mdmh-35 – Uncharacterized protein mdmh-35 in Caenorhabditis elegans

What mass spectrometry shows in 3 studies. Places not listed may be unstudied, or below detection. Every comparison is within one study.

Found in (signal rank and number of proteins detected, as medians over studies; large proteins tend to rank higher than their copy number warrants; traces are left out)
whole body  rank 3000 of 5700 (2 studies, 3000 to 3100)

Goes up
day 15 vs day 1 of adulthood, wild type, in whole adult C. elegans worms: 4.5x (n=4)

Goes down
daf-2(e1370) vs wild type, both at day 15 of adulthood, in whole adult C. elegans worms: 6.5x (n=4)